Cdkn1b Cyclin-dependent kinase inhibitor 1B, Mus musculus

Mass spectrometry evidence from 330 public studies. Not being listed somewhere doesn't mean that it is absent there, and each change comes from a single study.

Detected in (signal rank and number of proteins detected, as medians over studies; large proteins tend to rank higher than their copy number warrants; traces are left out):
  mini-oocytes: rank 760 of 6000 (1 study)
  cytotoxic T cells: rank 820 of 6800 (3 studies, 790 to 850)
  reticulocytes: rank 720 of 1900 (1 study)
  pancreatic cancer cells: rank 1400 of 7100 (1 study)
  embryonic cerebral cortex: rank 1400 of 6200 (2 studies, 1300 to 1400)
  B cells: rank 1400 of 6000 (1 study)
  EpH4 cells: rank 790 of 1800 (1 study)
  retina: rank 1200 of 3800 (12 studies, middle half 1100 to 1300)
  femur: rank 1600 of 6200 (1 study)
  thymus: rank 1700 of 7800 (3 studies, 580 to 2500)
  inhibitory forebrain neurons: rank 1300 of 3800 (1 study)
  cortical neurons: rank 1600 of 6000 (5 studies, 590 to 2800)
  cerebellum: rank 1400 of 4500 (10 studies, middle half 1200 to 1600)
  blood basophils: rank 1300 of 3700 (1 study)
  marginal zone B cells: rank 1500 of 4900 (1 study)
  splenic marginal zone B cells: rank 1500 of 4900 (1 study)
  GT1-7 cells: rank 1300 of 3700 (1 study)
  sciatic nerve: rank 1800 of 6400 (5 studies, 1200 to 2800)
  pancreatic cancer organoids: rank 1600 of 5100 (1 study)
  MIN6 cells: rank 1700 of 5600 (2 studies, 1400 to 1900)
  pelvis: rank 1800 of 6100 (1 study)
  CD4+ T cells: rank 2000 of 6600 (8 studies, middle half 1400 to 3500)
  spleen T cells: rank 1500 of 3300 (1 study)
  splenic CD4+ T cells: rank 1100 of 1700 (1 study)
  ovary: rank 2200 of 6900 (2 studies, 2100 to 2200)
  bone marrow pro/pre-B cells: rank 1700 of 4200 (1 study)
  bone marrow neutrophils: rank 1600 of 3700 (2 studies, 1100 to 2100)
  cortex: rank 2200 of 6700 (1 study)
  spleen B cells: rank 2000 of 5900 (2 studies, 2000 to 2100)
  skin fibroblasts: rank 2000 of 5400 (1 study)
  forearm bone: rank 2100 of 6400 (1 study)
  spleen: rank 2200 of 6600 (11 studies, middle half 1900 to 2800)
  kidney abscess (Mus musculus with Staphylococcus aureus): rank 1300 of 2100 (1 study)
  forebrain: rank 2400 of 7600 (1 study)
  spinal cord stem cell cultures: rank 2000 of 4900 (1 study)
  peritoneal exudate cells: rank 2000 of 4700 (1 study)
  Hoxb8-derived neutrophils: rank 1800 of 3900 (1 study)
  peripheral nerve: rank 1600 of 2900 (1 study)
  alveolar type 2 cells: rank 1800 of 3700 (1 study)
  neuroblastoma tumor: rank 2700 of 8200 (2 studies, 2300 to 3100)
  dentate gyrus: rank 2100 of 4700 (1 study)
  cortical GFP-negative cells: rank 2100 of 4700 (1 study)
  aorta: rank 2100 of 4600 (2 studies, 1800 to 2300)
  dorsal root ganglion: rank 2700 of 7900 (3 studies, 1900 to 2900)
  kidney glomerulus: rank 2900 of 8800 (1 study)
  brain endothelial cells: rank 2200 of 4900 (2 studies, 1900 to 2500)
  neural retina: rank 2500 of 6200 (2 studies, 2400 to 2600)
  lung tumor: rank 2300 of 5000 (2 studies, 1700 to 2800)
  glomerulus: rank 2600 of 6300 (3 studies, 1300 to 3600)
  full-grown oocytes: rank 2100 of 4200 (1 study)
  astrocytes: rank 2700 of 6800 (2 studies, 1800 to 3500)
  cortical neurons (Mus musculus with West Nile virus): rank 2300 of 4800 (1 study)
  CD8+ T cells: rank 2700 of 6700 (7 studies, 1200 to 5300)
  Paneth cells (Mus musculus with Salmonella enterica): rank 2200 of 4600 (1 study)
  neocortex: rank 2400 of 5100 (1 study)
  glomeruli: rank 3300 of 9700 (1 study)
  brain: rank 2600 of 5800 (26 studies, middle half 2300 to 3400)
  muscle stem cells: rank 2600 of 5900 (2 studies, 1400 to 3800)
  intestine: rank 3000 of 7800 (2 studies, 3000 to 3100)
  cultured hippocampal neurons: rank 2300 of 4400 (1 study)
  lung: rank 2700 of 6000 (16 studies, middle half 2500 to 3000)
  T cells: rank 2800 of 6800 (2 studies, 2600 to 3100)
  synovial fluid cells: rank 1900 of 3100 (1 study)
  naive CD4+ T cells: rank 2200 of 3800 (2 studies, 2000 to 2300)
  Paneth cells: rank 2400 of 4600 (1 study)
  colon: rank 3100 of 7500 (5 studies, 2200 to 4900)
  Th17 cells: rank 2800 of 6000 (1 study)
  lung adenocarcinoma cells: rank 2700 of 5500 (1 study)
  cecum: rank 2300 of 4200 (1 study)
  mIMCD3 cells: rank 2700 of 5500 (1 study)
  Neuro-2a cells: rank 3100 of 7200 (2 studies, 2500 to 3600)
  bEnd.3 cells: rank 2700 of 5600 (1 study)
  hepatoma cells: rank 3400 of 8600 (1 study)
  spinal cord: rank 2700 of 5400 (2 studies, 1800 to 3600)
  dentate gyrus granule cell layer: rank 2300 of 3700 (1 study)
  gastrocnemius muscle: rank 2600 of 4700 (2 studies, 2100 to 3000)
  diaphragm: rank 2900 of 6100 (1 study)
  thalamus: rank 3500 of 8800 (1 study)
  skeletal muscle: rank 2400 of 4200 (6 studies, 1600 to 3500)
  muscle-tendon junction: rank 2200 of 3400 (1 study)
  splenic red pulp macrophages: rank 3000 of 6400 (1 study)
  cortico-hippocampal neurons: rank 2300 of 3800 (1 study)
  lymph node T cells: rank 3200 of 7000 (1 study)
  large intestine: rank 3200 of 7300 (1 study)
  cardiac outflow tract: rank 3000 of 6200 (1 study)
  microglia: rank 3000 of 6100 (6 studies, 2400 to 3700)
  NIH-3T3 cells: rank 2700 of 4900 (5 studies, 1200 to 3900)
  soleus muscle: rank 2300 of 3600 (2 studies, 1400 to 3200)
  embryo head: rank 3300 of 7400 (1 study)
  muscle: rank 2300 of 3500 (1 study)
  blood myeloid cells: rank 3000 of 6000 (1 study)
  corpus callosum: rank 2600 of 4500 (1 study)
  activated splenocytes: rank 2800 of 5000 (1 study)
  bone marrow monocytes: rank 2500 of 4100 (1 study)
  pancreatic islets: rank 3400 of 7200 (4 studies, 2900 to 3800)
  brown adipose tissue: rank 3100 of 6000 (3 studies, 2900 to 3900)
  hippocampal neurons: rank 3600 of 8000 (1 study)
  hepatocytes: rank 3100 of 5800 (2 studies, 1300 to 4900)
  peritoneal macrophages: rank 3400 of 6800 (1 study)
  olfactory bulb: rank 2500 of 3600 (1 study)
  immortalized bone marrow-derived macrophages: rank 2700 of 4400 (1 study)
  podocytes: rank 3500 of 7400 (1 study)
  heart: rank 2900 of 4800 (12 studies, middle half 2400 to 3400)
  cultured microglia: rank 3500 of 7000 (1 study)
  cerebral cortex: rank 3500 of 6800 (5 studies, 2200 to 4500)
  lung neutrophils: rank 2600 of 3800 (1 study)
  hypothalamus: rank 3300 of 6300 (5 studies, 2700 to 4000)
  neural progenitor cells: rank 2900 of 4600 (2 studies, 1600 to 4100)
  heart left ventricle: rank 2700 of 4200 (1 study)
  Th2 cells: rank 3600 of 7200 (2 studies, 3200 to 4000)
  left atrium: rank 3100 of 5300 (2 studies, 2900 to 3300)
  fibroblasts: rank 3800 of 7900 (1 study)
  hippocampus: rank 3200 of 5300 (13 studies, middle half 2500 to 3900)
  right atrium: rank 3200 of 5500 (2 studies, 2800 to 3600)
  midbrain: rank 3100 of 5100 (1 study)
  neural stem cells: rank 2800 of 4000 (3 studies, 710 to 5600)
  Ba/F3 cells: rank 3100 of 4900 (1 study)
  kidney tubules: rank 3500 of 6100 (2 studies, 3400 to 3500)
  subcutaneous white adipose tissue: rank 3500 of 6100 (3 studies, 3200 to 4600)
  C2C12 myotubes: rank 3300 of 5300 (2 studies, 1900 to 4600)
  left ventricle: rank 3300 of 5200 (2 studies, 2800 to 3700)
  stomach: rank 4000 of 7700 (3 studies, 3600 to 4700)
  right ventricle: rank 3200 of 5000 (2 studies, 3000 to 3400)
  bone marrow: rank 4000 of 7600 (2 studies, 3600 to 4400)
  testis: rank 4200 of 8400 (3 studies, 4000 to 5200)
  kidney: rank 3900 of 7100 (8 studies, middle half 2600 to 4700)
  liver: rank 3600 of 5800 (30 studies, middle half 2600 to 4200)
  liver sinusoidal endothelial cells: rank 3800 of 6500 (1 study)
  lung fibroblasts: rank 4000 of 7100 (1 study)
  striatum: rank 3900 of 6700 (2 studies, 2900 to 4900)
  prefrontal cortex: rank 3600 of 5500 (2 studies, 3300 to 3900)
  mast cells: rank 3900 of 6600 (1 study)
  pancreatic epithelial cells: rank 3600 of 5400 (1 study)
  gonadal adipose tissue: rank 3900 of 6400 (1 study)
  epididymal white adipose tissue: rank 3800 of 5900 (2 studies, 2600 to 5000)
  NSC-34 cells: rank 3900 of 6300 (1 study)
  ML-1 cells: rank 4100 of 7000 (1 study)
  small cell lung cancer cells: rank 3800 of 5700 (1 study)
  B16-F10 cells: rank 4400 of 7400 (1 study)
  AML cells: rank 3800 of 5600 (1 study)
  visceral adipose tissue: rank 4100 of 6400 (2 studies, 2300 to 5900)
  colon epithelial cells: rank 4500 of 7300 (2 studies, 3600 to 5400)
  bone marrow-derived macrophages: rank 4500 of 7000 (4 studies, 3300 to 5200)
  γδT17 cells: rank 4200 of 6100 (1 study)
  intestinal epithelial cells: rank 4600 of 7300 (1 study)
  RAW264.7 cells: rank 4300 of 6200 (1 study)
  spinal cord macrophages: rank 4900 of 8400 (1 study)
  embryonic fibroblasts: rank 4500 of 6900 (7 studies, 3800 to 5400)
  mammary xenograft tumor (Homo sapiens with Mus musculus): rank 4900 of 8100 (1 study)
  pancreas: rank 4700 of 7400 (2 studies, 4600 to 4800)
  small intestine: rank 4800 of 6900 (1 study)
  Hepa 1-6 cells: rank 5400 of 7800 (1 study)

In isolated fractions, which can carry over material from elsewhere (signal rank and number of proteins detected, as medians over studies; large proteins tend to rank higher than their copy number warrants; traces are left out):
  brain microvessels, microvascular fragments: rank 1400 of 9100 (1 study)
  bone marrow neutrophils, neutrophil extracellular traps: rank 1000 of 4600 (1 study)
  hippocampus, synaptosomes: rank 900 of 3000 (1 study)

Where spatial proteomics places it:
  cytoplasm: liver

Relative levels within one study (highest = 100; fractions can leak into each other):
  thymus 100, spleen 26, lung 11
  microglia 100, cultured microglia 42
  cerebellum 100, hippocampus 28, cerebral cortex 26
  brain 100, kidney 57, liver 54
  skeletal muscle 100, brain 84, heart 84, kidney 78, down to gonadal adipose tissue 34
  sciatic nerve 100, dorsal root ganglion 46, dorsal spinal cord 21, paw skin 19
  fractions of neural stem cells: cytosol 100, whole 34, nucleus 17

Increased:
  trametinib plus nintedanib (3 days) vs untreated [secreted proteins in concentrated culture supernatant of mouse 9091 pancreatic cancer cells]: quantified only in 9091 day 3 (n=3)
  trametinib plus nintedanib (7 days) vs untreated [secreted proteins in concentrated culture supernatant of mouse 9091 pancreatic cancer cells]: quantified only in 9091 day 7 (n=3)
  MYCi361 vs untreated, both activated [primary B cells from mouse lymph nodes]: 4.4× (n=3)
  TLR9 ligand added vs none, in wild-type B cells stimulated with anti-IgM and anti-CD40 [splenic CD23+ B cells from mice, purified and stimulated in vitro]: 1.9× (n=4)
  TLR9 ligand added vs none, in Rock1 knockout B cells stimulated with anti-IgM and anti-CD40 [splenic CD23+ B cells from mice, purified and stimulated in vitro]: 2.1× (n=4)
  quizartinib (24 h) vs untreated [mouse Ba/F3 cells expressing FLT3-ITD with the insertion in the juxtamembrane domain]: 2.2× (n=4)
  quizartinib (24 h) vs untreated [mouse Ba/F3 cells expressing FLT3-ITD with the insertion in the tyrosine kinase domain]: 2.3× (n=4)
  24 h starvation vs untreated [cultured Kras-driven mouse cancer cells (PMXS vector control line)]: 1.3× (n=3)
  Ant2 knockout vs wild type [CD8 T cells from spleen of mice]: quantified only in Ant2 knockout (n=5)
  remdesivir plus ivermectin vs 6 µM ivermectin alone, both infected [mouse H2.35 liver epithelial cells]: 6.1× (n=3)
  day 4 neutrophils vs day 0 progenitors, control cells [neutrophils differentiated from mouse Hoxb8 cells for 4 days vs mouse Hoxb8 cell-derived progenitors, before differentiation]: 16× (n=3)
  differentiated enterocyte-like state (Wnt inhibition with IWP-2) vs crypt-like state (Wnt stimulation with CHIR99021) [mini-gut organoids grown from mouse Lgr5+ intestinal stem cells in Matrigel]: 3.1× (n=3)
  differentiated (Wnt inhibition, IWP-2) vs crypt-like (Wnt stimulation, CHIR99021) [mini-gut organoids grown in Matrigel from mouse Lgr5+ intestinal stem cells]: 2.9× (n=3)
  Foxn1 overexpression vs GFP control, both in normoxia [cultured mouse keratinocytes co-cultured with dermal fibroblasts]: 2.4×
  Foxn1 overexpression vs GFP control, both in hypoxia [cultured mouse keratinocytes co-cultured with dermal fibroblasts]: 3.1×
  lean-mouse adipocyte EVs (ultracentrifugation) vs vehicle [SILAC heavy-labelled mouse MIN6 insulinoma cells]: 1.6× (n=4)
  4F mini-oocytes (day 21) vs in vivo fully grown oocytes [oocyte-like cells (mini-oocytes) induced in culture from mouse embryonic stem cells vs fully grown oocytes collected from ovaries of mice]: 5.8× (n=3)
  8F mini-oocytes (day 21) vs in vivo fully grown oocytes [oocyte-like cells (mini-oocytes) induced in culture from mouse embryonic stem cells vs fully grown oocytes collected from ovaries of mice]: 5.3× (n=3)
  day 3 vs day 1 after plating, wild-type Erk1 [NIH3T3 mouse fibroblast stable clones expressing human Erk1]: 1.9× (n=3)
  Psmb7 knockout vs ROSA control knockout, untreated [RAW264.7-Dox-Cas9 mouse macrophage cells with Cas9 induced by doxycycline]: 2.2× (n=3)
  Psmb7 knockout vs ROSA control knockout, both stimulated with LPS [RAW264.7-Dox-Cas9 mouse macrophage cells with Cas9 induced by doxycycline]: 1.9× (n=3)
  4 weeks vs 1 week of age [spleen of C57BL/6J mice]: 1.6× (n=10)

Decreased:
  LPS + IL-4 stimulation vs naive [primary B cells from mouse lymph nodes, activated in culture]: 15× (n=3)
  activated vs naive [primary B cells from mouse lymph nodes]: 10× (n=3)
  LPS and IL-4 (24 h) vs naive [CD19+ B cells sorted from lymph nodes of adult C57BL/6 mice]: 7.3× (n=3)
  anti-CD40 (40 h) vs naive [B cells purified from lymph nodes of adult C57BL/6 mice]: 1.7× (n=3)
  anti-CD40 + IL-4 (40 h) vs naive [B cells purified from lymph nodes of adult C57BL/6 mice]: 9.1× (n=3)
  anti-IgM (40 h) vs naive [B cells purified from lymph nodes of adult C57BL/6 mice]: 23× (n=3)
  anti-IgM + anti-CD40 (40 h) vs naive [B cells purified from lymph nodes of adult C57BL/6 mice]: 20× (n=3); this study has 2 more such comparisons
  leukemia with heterozygous mutant IL7R vs control pro/pre-B cells [sorted CD45-intermediate B220-intermediate IgM-negative pro- and pre-B cell precursors from bone marrow of mice]: 2.6× (n=3)
  leukemia with homozygous mutant IL7R vs control pro/pre-B cells [sorted CD45-intermediate B220-intermediate IgM-negative pro- and pre-B cell precursors from bone marrow of mice]: 1.9× (n=3)
  CD3/CD28 activation for 24 h vs non-stimulated, empty vector [primary CD4+ T cells from mice transduced with an empty vector]: 6.1× (n=4)
  CD3/CD28 activation for 48 h vs non-stimulated, empty vector [primary CD4+ T cells from mice transduced with an empty vector]: 7.2× (n=4)
  late G1 (high phospho-Rb) vs G0/early G1 (low phospho-Rb) [activated OT-1 CD8 T cells expanded in culture from mouse lymph nodes, fixed and sorted by cell cycle phase]: 3.9× (n=3)
  CD3/CD28 stimulation for 48 h vs not stimulated, Foxk1 knockout [CD8+ T cells from wild-type mice]: 12× (n=4)
  germ-free vs conventional microbiota [cecum of adult female C57BL/6J mice]: 1.9× (n=7)
  wild-type C. rodentium-attached cells (6 dpi) vs uninfected [EpCAM+ colonic epithelial cells sorted from distal colon of C57BL/6 mice]: 2.4× (n=3)
  CRM12 C. rodentium-attached cells (6 dpi) vs uninfected [EpCAM+ colonic epithelial cells sorted from distal colon of C57BL/6 mice]: 2.9× (n=3)
  C. rodentium-attached vs non-attached cells, CRM12 infection at 6 dpi [EpCAM+ colonic epithelial cells sorted from distal colon of C57BL/6 mice]: 1.7× (n=3)
  200 nM halofuginone (5 h) vs untreated, in eIF2α A/A cells [mouse embryonic fibroblasts with non-phosphorylatable eIF2α (S51A, A/A)]: 1.4× (n=2)
  48 h of epiblast-like cell induction vs untreated [mouse embryonic stem cells (E14TG2a) differentiated towards epiblast-like cells]: quantified only in 0 min (n=4)
  6-AN/Cys@ZIF-8 (24 h) vs untreated [mouse Hepa1-6 hepatoma cells]: 1.5× (n=4)
  Kras G12D induction (doxycycline 24 h) vs uninduced [mouse iKras pancreatic ductal adenocarcinoma cells]: 2.2× (n=2)
  4 weeks vs 1 week of age [kidney of C57BL/6J mice]: 2× (n=10)
  ischemia-reperfusion injury vs sham, both on methionine-deprived diet [kidney of male mice]: 1.9× (n=3)
  32 °C vs 37 °C, both in 350 mOsm/l medium [quiescent primary lung fibroblasts from mice, grown to confluence in culture]: 1.5× (n=2)
  low arginine vs normal arginine medium, both with DMSO [mouse MBEC4 brain microvascular endothelial cells]: 2.7× (n=3)
  low arginine vs normal arginine medium, both with GCN2iB [mouse MBEC4 brain microvascular endothelial cells]: 2.3× (n=3)
  postnatal day 5 vs day 2 [oocytes isolated from mouse ovaries]: 2.6× (n=6)
  postnatal day 15 vs day 10 [oocytes isolated from mouse ovaries]: 2× (n=6)
  24 h 2D culture of primary hepatocytes vs whole liver [primary hepatocytes isolated from liver of adult male C57BL/6NTac mice and 2D-cultured vs liver of adult male C57BL/6NTac mice]: 3.5× (n=8)
  activated (CD11a-positive) vs control (CD11a-negative) CD4+ T cells, in wild-type mice [flow-sorted splenic CD4+ T cells from Plasmodium chabaudi-infected mice at day 6 of infection]: 3.3× (n=3)
  activated (CD11a-positive) vs control (CD11a-negative) CD4+ T cells, in P2rx7 knockout mice [flow-sorted splenic CD4+ T cells from Plasmodium chabaudi-infected mice at day 6 of infection]: 2.7× (n=3)
  high-fat diet in low responders vs control diet [visceral white adipose tissue of adult male C57BL/6 mice]: 1.7× (n=6)

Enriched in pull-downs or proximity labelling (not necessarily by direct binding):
  astrocyte TurboID pull-down vs tdTomato control pull-down, both PBS-injected [streptavidin pull-downs of biotinylated proteins from cortex of adult mice with astrocyte-specific AAV expression]: 3.9× (n=3)
  astrocyte TurboID pull-down vs tdTomato control pull-down, both LPS-injected [streptavidin pull-downs of biotinylated proteins from cortex of adult mice with astrocyte-specific AAV expression]: quantified only in TurboID LPS (n=3)

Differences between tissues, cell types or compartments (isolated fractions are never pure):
  cerebellum vs frontal cortex [Mus musculus]: 2.3× higher (n=8)
  GFP-positive interneurons vs GFP-negative cells, both from sham mice [Mus musculus]: 2× higher (n=6)
  GFP-positive interneurons vs GFP-negative cells, both sham [Mus musculus]: 2.4× higher (n=6)
  distal vs proximal colon epithelium [Mus musculus]: 2.4× lower (n=4)
  dorsal spinal cord vs dorsal root ganglia [Mus musculus]: 2.2× lower (n=6)
  kidney vs brain [Mus musculus]: 1.8× lower (n=2)
  kidney vs liver, ZT4 [Mus musculus nuclear extract]: 2.4× higher (n=3)
  kidney vs liver, ZT7 [Mus musculus nuclear extract]: 2.2× higher (n=3)
  liver vs brain [Mus musculus]: 1.9× lower (n=2)
  lung vs liver, ZT7 [Mus musculus nuclear extract]: 2.4× higher (n=3)
  nucleus vs cytosol [mouse neural stem cells]: 5.8× lower (n=4)
  pDC vs cDC1 [Mus musculus]: 3.1× higher (n=4)
  right atrium vs right ventricle [heart tissue of mice]: 1.6× lower (n=3)
  thymus vs spleen [Mus musculus]: 2.9× higher (n=3)

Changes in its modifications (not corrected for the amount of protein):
  S10 phosphorylation (P46414): chronic insulin vs untreated, both insulin-stimulated [mouse 3T3-L1 adipocytes differentiated in culture]: 1.5× higher (n=4)
  S10 phosphorylation (P46414): dexamethasone vs untreated, both insulin-stimulated [mouse 3T3-L1 adipocytes differentiated in culture]: 2.1× higher (n=4)
  S10 phosphorylation (P46414): quizartinib (24 h) vs untreated [mouse Ba/F3 cells expressing FLT3-ITD with the insertion in the juxtamembrane domain]: 5.5× higher (n=4)
  S10 phosphorylation (P46414): day 3 vs day 1 after plating, Erk1 R84H [mouse NIH3T3 cell clones stably expressing human Erk1]: 2× higher (n=3)
  S10 phosphorylation (P46414): day 3 vs day 1 after plating, Erk1 R84S [mouse NIH3T3 cell clones stably expressing human Erk1]: 1.9× higher (n=3)
  S10 phosphorylation (P46414): Fgfr2 lacking exon 18 overexpression vs GFP [mouse NMuMG mammary epithelial cells stably expressing the indicated construct]: 1.7× lower (n=4)
  S106 phosphorylation (P46414): dexamethasone vs untreated, both insulin-stimulated [mouse 3T3-L1 adipocytes differentiated in culture]: 5× higher (n=4)
  S106 phosphorylation (P46414): TNF vs untreated, both insulin-stimulated [mouse 3T3-L1 adipocytes differentiated in culture]: 9.3× higher (n=4)
  S178 phosphorylation (P46414): chronic insulin vs untreated, both insulin-stimulated [mouse 3T3-L1 adipocytes differentiated in culture]: 1.6× higher (n=4)
  S178 phosphorylation (P46414): JAK2 V617F vs wild-type JAK2, both untreated [mouse Ba/F3 pro-B cells expressing JAK2]: 1.9× lower (n=4)
  S178 phosphorylation (P46414): ruxolitinib and EPO vs EPO alone, wild-type JAK2 [mouse Ba/F3 pro-B cells expressing JAK2]: 1.8× higher (n=4)
  S178 phosphorylation (P46414): quizartinib (24 h) vs untreated [mouse Ba/F3 cells expressing FLT3-ITD with the insertion in the tyrosine kinase domain]: 4× higher (n=4)
  S178 phosphorylation (P46414): 32 °C vs 37 °C, both in 350 mOsm/l medium [quiescent primary lung fibroblasts from mice, grown to confluence in culture]: 1.3× lower (n=2)
  S178 phosphorylation (P46414): Fgfr2 lacking exon 18 overexpression vs GFP [mouse NMuMG mammary epithelial cells stably expressing the indicated construct]: quantified only in GFP control (n=4)
  T187 phosphorylation (P46414): high KCl (56 mM, 5 min) vs low KCl (5.6 mM, 5 min) [cultured hippocampal neurons from mouse embryos (DIV21)]: 2.3× lower (n=4)